== FASTKD5 (FAST kinase domain-containing protein 5, mitochondrial), Homo sapiens (entries 1 to 260 of 520) ==

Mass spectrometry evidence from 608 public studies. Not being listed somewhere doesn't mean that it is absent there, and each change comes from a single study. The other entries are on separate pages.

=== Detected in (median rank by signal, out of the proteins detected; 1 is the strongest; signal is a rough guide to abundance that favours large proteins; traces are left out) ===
- Merkel cell carcinoma xenograft tumor (Homo sapiens with Mus musculus) [no. 810 of 11000 (1 study)]
- skeletal muscle fibers [no. 630 of 2600 (2 studies, 340 to 910)]
- MUTZ-3 cells [no. 870 of 4200 (1 study)]
- N/TERT-1 keratinocytes [no. 1300 of 6900 (1 study)]
- OMM2.3 cells [no. 910 of 3300 (1 study)]
- JJN-3 cells [no. 1600 of 8400 (1 study)]
- RKO cells [no. 1400 of 5900 (7 studies, 810 to 2100)]
- cultured breast cell line [no. 1600 of 6900 (1 study)]
- MEL202 R625G-DEG cells [no. 1700 of 7900 (1 study)]
- KYSE-270 cells [no. 1700 of 8300 (1 study)]
- fibroblasts (Homo sapiens with Human betaherpesvirus 5) [no. 1600 of 6900 (1 study)]
- A549 cells (Homo sapiens with Simian adenovirus Y25 with Severe acute respiratory syndrome coronavirus 2) [no. 1600 of 6400 (1 study)]
- VM-Cub-1 cells [no. 960 of 2400 (1 study)]
- HBLAK cells [no. 970 of 2400 (1 study)]
- HepG2 cells [no. 1600 of 6400 (18 studies, middle half 1200 to 2500)]
- D283 Med cells [no. 2000 of 9600 (1 study)]
- Huh7 cells (Homo sapiens with MERS coronavirus) [no. 1700 of 6900 (1 study)]
- MDA-MB-231-LM2 cells [no. 1600 of 5600 (1 study)]
- NCI-H660 cells [no. 2000 of 9500 (1 study)]
- mesenchymal stem cells [no. 1800 of 6800 (1 study)]
- NCI-H929 cells [no. 2000 of 8500 (1 study)]
- BE(2)-C cells [no. 1800 of 7400 (1 study)]
- cultured cancer cells [no. 2000 of 8300 (1 study)]
- SW1463 cells [no. 2000 of 8600 (1 study)]
- PSN1 cells [no. 2100 of 8900 (1 study)]
- SK-BR-3 cells [no. 1500 of 4400 (2 studies, 980 to 2000)]
- proximal tubular epithelial cells [no. 1800 of 6400 (1 study)]
- K029A cells [no. 1900 of 6600 (1 study)]
- A549 cells (Homo sapiens with Human adenovirus C serotype 5) [no. 1700 of 5600 (1 study)]
- BT-20 cells [no. 2100 of 8100 (1 study)]
- hepatocyte spheroids [no. 1300 of 3200 (1 study)]
- occipital artery [no. 1500 of 4200 (1 study)]
- T2 cells [no. 1600 of 4700 (1 study)]
- NALM-6 cells [no. 2200 of 8100 (1 study)]
- HEK293 Flp-In cells [no. 2200 of 8400 (1 study)]
- PEO1 cells [no. 1900 of 6300 (1 study)]
- HaCaT cells (Homo sapiens with Human alphaherpesvirus 1) [no. 1900 of 5800 (1 study)]
- Huh7 cells (Homo sapiens with SARS coronavirus) [no. 2000 of 6500 (1 study)]
- glioma stem cells [no. 2100 of 7000 (3 studies, 2000 to 3300)]
- bladder cancer cell lines [no. 1800 of 4900 (1 study)]
- SF188 cells [no. 1400 of 2800 (1 study)]
- embryoid bodies [no. 2200 of 7200 (1 study)]
- CD4+ T cells [no. 2300 of 7700 (2 studies, 2100 to 2500)]
- HFFF2 cells (Homo sapiens with Human betaherpesvirus 5) [no. 2100 of 6800 (1 study)]
- OV231 cells [no. 2200 of 7200 (1 study)]
- HepAD38 cells [no. 1700 of 4400 (1 study)]
- HT-1080 cells [no. 2100 of 6200 (4 studies, 1300 to 2900)]
- lymphoma cell lines [no. 2600 of 9100 (1 study)]
- 293T cells [no. 2300 of 7600 (1 study)]
- H1975 cells [no. 1500 of 3000 (1 study)]
- blood platelets [no. 1600 of 3700 (2 studies, 1200 to 2100)]
- 293T cells (Homo sapiens with Severe acute respiratory syndrome coronavirus 2) [no. 2400 of 7600 (1 study)]
- H1299 cells [no. 2400 of 7500 (2 studies, 2000 to 2700)]
- BT-474 cells [no. 2400 of 7700 (2 studies, 1400 to 3400)]
- A673 cells [no. 2200 of 6300 (1 study)]
- left ventricle myocardium [no. 1400 of 2700 (1 study)]
- kidney tubules [no. 2000 of 5000 (1 study)]
- Hep3B2.1-7 cells [no. 2300 of 6600 (1 study)]
- glioblastoma cells [no. 2000 of 5200 (2 studies, 2000 to 2100)]
- NB1 cells [no. 2600 of 8300 (2 studies, 1600 to 3600)]
- induced hepatocytes [no. 2200 of 5900 (1 study)]
- SNU-423 cells [no. 2300 of 6600 (1 study)]
- Huh7 cells (Homo sapiens with Severe acute respiratory syndrome coronavirus 2) [no. 2200 of 5900 (2 studies, 1900 to 2400)]
- SNU-C5 cells (Homo sapiens with Escherichia coli) [no. 2700 of 9100 (1 study)]
- prostate tumor orthograft (Homo sapiens with Mus musculus) [no. 1600 of 3000 (1 study)]
- HCCLM3 cells [no. 2200 of 5800 (1 study)]
- pluripotent stem cells [no. 2200 of 5600 (1 study)]
- RMG-1 cells [no. 1400 of 2500 (1 study)]
- kidney tubulointerstitium [no. 2400 of 6800 (1 study)]
- TEX cells [no. 2400 of 6800 (1 study)]
- hepatocytes [no. 2100 of 5100 (1 study)]
- A549-hACE2 cells [no. 2400 of 6700 (1 study)]
- GSC456 glioblastoma stem cells [no. 2500 of 7000 (1 study)]
- naive pluripotent stem cells [no. 2000 of 4300 (1 study)]
- SNU-C5 cells [no. 2700 of 8000 (1 study)]
- A549-hACE2 cells (Homo sapiens with Severe acute respiratory syndrome coronavirus 2) [no. 2500 of 6700 (1 study)]
- MIA PaCa-2 cells [no. 2500 of 6500 (6 studies, 1900 to 2800)]
- CuFi-5 cells [no. 1900 of 3700 (1 study)]
- glioblastoma stem cells [no. 1800 of 3400 (1 study)]
- Huh7 cells [no. 2700 of 7500 (8 studies, middle half 1900 to 4000)]
- SK-MEL-28 cells [no. 2600 of 7000 (2 studies, 2000 to 3200)]
- breast tumor [no. 2600 of 6700 (1 study)]
- MEG-01 cells [no. 2700 of 7300 (2 studies, 2200 to 3100)]
- colon organoids [no. 2300 of 5400 (2 studies, 2300 to 2400)]
- H460 cells [no. 2200 of 4800 (2 studies, 1200 to 3200)]
- low-grade serous ovarian cancer cells [no. 1900 of 3400 (1 study)]
- skeletal muscle [no. 1900 of 3500 (2 studies, 1100 to 2700)]
- LNCaP cells [no. 2500 of 6100 (6 studies, 1700 to 3500)]
- UM-UC-3 cells [no. 2100 of 4100 (2 studies, 1000 to 3100)]
- urothelial tumoroids [no. 2000 of 3800 (1 study)]
- Ramos cells [no. 2600 of 6600 (3 studies, 2600 to 2800)]
- monocyte-derived macrophages [no. 2600 of 6300 (2 studies, 2100 to 3100)]
- SW620 cells [no. 2700 of 6700 (4 studies, 2200 to 3100)]
- EA.hy926 cells [no. 2900 of 7900 (2 studies, 2600 to 3200)]
- HMC3 cells [no. 2900 of 8100 (2 studies, 2700 to 3100)]
- BT-549 cells [no. 2800 of 7200 (2 studies, 2500 to 3100)]
- Flp-In 293 cells [no. 2900 of 7700 (1 study)]
- MDA-MB-468 cells [no. 2700 of 6700 (3 studies, 1400 to 2800)]
- A431 cells [no. 3000 of 8000 (2 studies, 1900 to 4000)]
- trophoblast stem cells [no. 2400 of 5200 (2 studies, 2000 to 2900)]
- MCF10A cells [no. 2800 of 7200 (5 studies, 950 to 3600)]
- renal proximal tubular epithelial cells [no. 2900 of 7500 (1 study)]
- organotypic epidermis [no. 2800 of 6700 (1 study)]
- PC-3 cells [no. 2600 of 5800 (10 studies, middle half 2100 to 3000)]
- SK-N-BE(2) cells (Homo sapiens with Human alphaherpesvirus 3) [no. 2500 of 5600 (1 study)]
- RCC4 cells [no. 2700 of 6300 (1 study)]
- LS1034 cells [no. 3000 of 7900 (1 study)]
- Huh1 cells [no. 2600 of 5900 (2 studies, 2100 to 3200)]
- renal proximal tubular epithelial cells (Homo sapiens with BK polyomavirus) [no. 3000 of 7500 (1 study)]
- OVCAR-3 cells [no. 3200 of 8700 (2 studies, 2700 to 3700)]
- A549 cells [no. 2800 of 6700 (22 studies, middle half 2200 to 3300)]
- HaCaT cells [no. 3200 of 8400 (3 studies, 1800 to 3600)]
- enteroids [no. 2800 of 6300 (1 study)]
- induced pluripotent stem cells [no. 3000 of 7700 (14 studies, middle half 2800 to 3500)]
- HCT-15 cells [no. 2600 of 5400 (1 study)]
- HL-60 cells [no. 2600 of 5700 (3 studies, 2500 to 2900)]
- cardiac organoids [no. 2100 of 3700 (1 study)]
- limbal epithelial stem cells [no. 2200 of 4100 (1 study)]
- left ventricle [no. 2800 of 6200 (3 studies, 2300 to 4000)]
- SK-MEL-2 cells [no. 2800 of 6600 (1 study)]
- heart left ventricle [no. 2900 of 6800 (2 studies, 2800 to 2900)]
- MOLM-13 cells [no. 3000 of 7600 (2 studies, 2800 to 3300)]
- kidney [no. 2600 of 5400 (2 studies)]
- kidney cortex [no. 2800 of 6200 (1 study)]
- 451Lu cells [no. 2200 of 4000 (1 study)]
- TT cells [no. 3200 of 8100 (1 study)]
- SW480 and SW620 cells [no. 2100 of 3700 (1 study)]
- cardiac microtissue [no. 2000 of 3300 (1 study)]
- intestinal epithelial cell monolayers [no. 2600 of 5500 (1 study)]
- liver sinusoidal endothelial cells [no. 2900 of 6800 (1 study)]
- A549 cells (Homo sapiens with Influenza A virus) [no. 3000 of 7100 (4 studies, 2400 to 3600)]
- U2OS cells [no. 3000 of 7000 (10 studies, middle half 2500 to 3400)]
- WaGa cells (Homo sapiens with Merkel cell polyomavirus) [no. 2300 of 4200 (1 study)]
- heart [no. 2300 of 4200 (1 study)]
- DLD-1 cells [no. 2900 of 6600 (5 studies, 1800 to 3600)]
- SK-MEL-147 cells [no. 3200 of 8000 (1 study)]
- VL-17A cells [no. 2800 of 6100 (1 study)]
- induced neurons [no. 3100 of 7600 (3 studies, 3100 to 3600)]
- urothelial tumor cells [no. 2200 of 3700 (1 study)]
- T24 cells [no. 3200 of 7700 (2 studies, 2800 to 3600)]
- C3A cells [no. 2100 of 3400 (1 study)]
- 22Rv1 cells [no. 2800 of 6000 (5 studies, 1500 to 3800)]
- NCI-H1975 cells [no. 3200 of 7900 (1 study)]
- gastric cancer cell lines [no. 3200 of 7500 (1 study)]
- AML cells [no. 2900 of 6200 (2 studies, 1900 to 3900)]
- RC-K8 cells [no. 3200 of 7800 (1 study)]
- U1 cells (Homo sapiens with Human immunodeficiency virus 1) [no. 2900 of 6400 (1 study)]
- Caco-2 cells (Homo sapiens with Severe acute respiratory syndrome coronavirus 2) [no. 2700 of 5200 (3 studies, 2600 to 3300)]
- patient-derived tumoroids [no. 3000 of 6600 (1 study)]
- AGS cells [no. 2700 of 5300 (3 studies, 2600 to 3400)]
- HBEC3-KT cells [no. 2500 of 4600 (1 study)]
- Caco-2 cells [no. 2700 of 5200 (5 studies, 1900 to 3400)]
- GP2d cells [no. 2900 of 6200 (1 study)]
- iPSC-derived cardiomyocytes [no. 2900 of 6200 (3 studies, 2600 to 3500)]
- A375 cells [no. 2900 of 6200 (10 studies, middle half 2700 to 3300)]
- HAP1 cells [no. 3100 of 7100 (10 studies, middle half 2700 to 4000)]
- dermal microvascular endothelial cells [no. 3100 of 6700 (2 studies, 2100 to 4000)]
- Kasumi-1 cells [no. 2700 of 5200 (2 studies, 1800 to 3600)]
- HEK293T cells [no. 3100 of 6700 (24 studies, middle half 2600 to 3700)]
- GAMG cells [no. 3100 of 7000 (2 studies, 2700 to 3600)]
- stem cell-derived cerebral organoids [no. 2800 of 5600 (1 study)]
- SCaBER cells [no. 2800 of 5400 (1 study)]
- urothelial cells (Homo sapiens with BK polyomavirus) [no. 3300 of 7500 (1 study)]
- A2780 cells [no. 3300 of 7600 (2 studies, 2800 to 3900)]
- valve interstitial cells [no. 3300 of 7600 (1 study)]
- SIG-M5 cells [no. 2900 of 5800 (1 study)]
- OV81.2 cells [no. 3200 of 7200 (1 study)]
- trophectoderm-like cells [no. 3500 of 8600 (1 study)]
- SK-N-BE(2) cells [no. 3100 of 6600 (2 studies, 2800 to 3400)]
- SW480 cells [no. 3100 of 6700 (8 studies, middle half 2900 to 3300)]
- urothelial cells [no. 3300 of 7500 (1 study)]
- liver spheroids [no. 3000 of 5900 (1 study)]
- kidney tubular epithelial cells [no. 3700 of 9200 (1 study)]
- T47D cells [no. 3000 of 5900 (3 studies, 1300 to 3700)]
- KCNR cells [no. 3600 of 8700 (1 study)]
- WM239A cells [no. 3300 of 7200 (1 study)]
- HFFF-TERT fibroblasts (Homo sapiens with Human betaherpesvirus 5) [no. 3300 of 7000 (2 studies, 3200 to 3300)]
- platelets [no. 2300 of 3500 (3 studies, 2100 to 2700)]
- hESC-derived organoids [no. 3300 of 7200 (1 study)]
- OE33 cells [no. 2600 of 4600 (2 studies, 2500 to 2800)]
- DKFZ-BT66 cells [no. 3000 of 5700 (1 study)]
- T-REx-293 cells [no. 3300 of 7100 (2 studies, 3100 to 3400)]
- foreskin fibroblasts [no. 3300 of 7200 (1 study)]
- cortical organoids [no. 3100 of 6100 (1 study)]
- RD cells [no. 3500 of 7700 (2 studies, 3000 to 4000)]
- Calu-3 cells (Homo sapiens with Severe acute respiratory syndrome coronavirus 2) [no. 3400 of 7400 (3 studies, 3000 to 4500)]
- embryonic stem cells [no. 3400 of 7200 (5 studies, 1900 to 5100)]
- A431/CCKBR cells [no. 2400 of 3500 (1 study)]
- transplanted colon organoids [no. 3300 of 6700 (1 study)]
- neural progenitor cells [no. 3400 of 7500 (2 studies, 2900 to 4000)]
- nasal mucosa [no. 2500 of 4000 (1 study)]
- prostate cancer cells [no. 3700 of 8400 (2 studies, 2400 to 4900)]
- LS180 cells [no. 4200 of 11000 (1 study)]
- AsPC-1 cells [no. 2900 of 5300 (2 studies, 2700 to 3200)]
- DKFZ-BT40 cells [no. 3000 of 5600 (1 study)]
- NBL-S cells [no. 2500 of 3900 (1 study)]
- retinal pigment epithelium [no. 3400 of 7100 (1 study)]
- HMy2.C1R cells [no. 3600 of 7700 (1 study)]
- C-28/I2 cells [no. 2500 of 3800 (1 study)]
- keratinocytes [no. 2700 of 4500 (2 studies, 2300 to 3200)]
- HEK293A cells [no. 2700 of 4400 (1 study)]
- low-grade serous ovarian carcinoma cell lines [no. 3000 of 5500 (1 study)]
- giant cell tumor of bone cells [no. 3500 of 7000 (1 study)]
- OCI-AML2 cells [no. 3000 of 5200 (2 studies, 2300 to 3600)]
- iPSC-derived midbrain progenitor cells [no. 3400 of 6700 (1 study)]
- CHME3 cells [no. 2500 of 3800 (1 study)]
- HFFF2 cells [no. 3400 of 6700 (1 study)]
- COR-L24 cells [no. 3800 of 8500 (1 study)]
- VCaP cells [no. 3300 of 6300 (2 studies, 3100 to 3400)]
- K562 cells [no. 3400 of 6900 (16 studies, middle half 2600 to 3700)]
- UT-7 cells [no. 3200 of 5900 (1 study)]
- OECM-1 cells [no. 3400 of 6700 (1 study)]
- liver [no. 2900 of 4800 (2 studies, 2500 to 3300)]
- SH-SY5Y cells [no. 3600 of 7500 (11 studies, middle half 2500 to 4100)]
- HEK293 cells [no. 3500 of 7100 (31 studies, middle half 2600 to 3800)]
- Calu-3 cells [no. 3600 of 7400 (2 studies, 2800 to 4400)]
- T cells [no. 2900 of 4800 (4 studies, 2500 to 3500)]
- cholangiocytes [no. 3600 of 7500 (1 study)]
- 1321N1 cells [no. 4400 of 11000 (1 study)]
- CD4+ CAR-T cells [no. 3000 of 5100 (1 study)]
- iPSC-derived neurons [no. 3600 of 7400 (4 studies, 1000 to 4600)]
- MDA-MB-231 cells [no. 3400 of 6400 (13 studies, middle half 2700 to 3800)]
- KM12 cells [no. 3500 of 6700 (1 study)]
- MCF-7 cells [no. 3700 of 7800 (11 studies, middle half 3000 to 4600)]
- interventricular septum [no. 3100 of 5400 (1 study)]
- SU.86.86 cells [no. 3800 of 7900 (1 study)]
- pancreatic cancer cells [no. 3600 of 7000 (2 studies, 3000 to 4200)]
- brain microvascular endothelial cells [no. 3400 of 6500 (2 studies, 2500 to 4400)]
- Panc 10.05 cells [no. 3200 of 5500 (1 study)]
- JHOC-5 cells [no. 3500 of 6900 (2 studies, 3100 to 4000)]
- melanoma [no. 3700 of 7400 (2 studies, 3000 to 4300)]
- OVCAR-8 cells [no. 3400 of 6300 (2 studies)]
- HUVEC-CS cells [no. 3300 of 5900 (1 study)]
- SEM cells [no. 3900 of 8100 (1 study)]
- OCI-AML5 cells [no. 3300 of 5900 (1 study)]
- U937 cells [no. 3300 of 5800 (5 studies, 2200 to 3400)]
- HCT116 cells [no. 3700 of 7500 (10 studies, middle half 3500 to 4000)]
- bone marrow plasma cells [no. 3300 of 5900 (1 study)]
- KM12L4a cells [no. 3200 of 5600 (1 study)]
- cancer cell lines [no. 3600 of 6900 (2 studies, 3100 to 4100)]
- MOLT-4 cells [no. 3400 of 6100 (1 study)]
- prostate cancer organoids [no. 3700 of 7100 (1 study)]
- mesangial cells [no. 3600 of 6800 (1 study)]
- ME-1 cells [no. 3300 of 5800 (1 study)]
- SET-2 cells [no. 3400 of 5900 (1 study)]
- Burkitt lymphoma tumor [no. 3000 of 4900 (1 study)]
- U-87 MG cells [no. 3900 of 7900 (2 studies, 3700 to 4000)]
- cerebral organoids [no. 3500 of 6500 (4 studies, 2300 to 5100)]
- PANC-1 cells [no. 3700 of 7200 (4 studies, 2900 to 5300)]
- LM3 cells [no. 3200 of 5300 (1 study)]
- MM.1S cells [no. 3600 of 6800 (5 studies, 3100 to 4600)]
- RPMI-8226 cells [no. 3400 of 6200 (2 studies, 2900 to 4000)]
- SUM159PT cells [no. 3300 of 5600 (3 studies, 1700 to 3400)]
- KBM-7 cells [no. 3800 of 7500 (1 study)]
- LM2 cells [no. 3700 of 7100 (1 study)]
- SW1990 cells [no. 3700 of 7000 (1 study)]
- lung adenocarcinoma cells [no. 3700 of 7100 (2 studies, 1900 to 5500)]
- tumor pericytes [no. 3300 of 5600 (1 study)]
- intestinal organoid monolayers (Homo sapiens with microbial community) [no. 3500 of 6300 (1 study)]
- QBI-293 cells [no. 3700 of 7000 (1 study)]